**natA ABC transporter ATP-binding protein NatA in Bacillus subtilis**

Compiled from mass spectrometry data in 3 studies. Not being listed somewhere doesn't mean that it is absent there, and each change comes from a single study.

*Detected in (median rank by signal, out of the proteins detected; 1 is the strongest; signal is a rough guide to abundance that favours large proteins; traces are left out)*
- cultured cells	rank 1100 of 1700 (1 study)

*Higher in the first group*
- subtilin-induced IsaA production (2 h) vs non-induced — crude membrane fraction of Bacillus subtilis 168 carrying pRAG3::isaA grown in LB medium — quantified only in IsaA induced (n=3)

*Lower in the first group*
- 20 h vs 8 h of biofilm growth — pellicle biofilm of Bacillus subtilis NCIB 3610 — 1.9× (n=3)
- 32 h vs 8 h of biofilm growth — pellicle biofilm of Bacillus subtilis NCIB 3610 — quantified only in 8 h (n=3)